**APOA1 (Apolipoprotein A-I), Cavia porcellus**

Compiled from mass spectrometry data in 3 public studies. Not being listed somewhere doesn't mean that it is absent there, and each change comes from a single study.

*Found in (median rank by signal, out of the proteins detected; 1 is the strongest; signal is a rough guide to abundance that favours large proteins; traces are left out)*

• cochlea [#83 of 1300 (1 study)]
• choroid [#480 of 6700 (1 study)]
• sclera [#590 of 6100 (1 study)]
• retina [#3200 of 6600 (1 study)]

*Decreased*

• left ventricle free wall of guinea pig hearts | aortic constriction plus isoproterenol heart failure vs sham control | 1.4x (n=4)
• retina of postnatal day 14 guinea pigs | albino vs pigmented guinea pigs, both hyperopic | 1.3x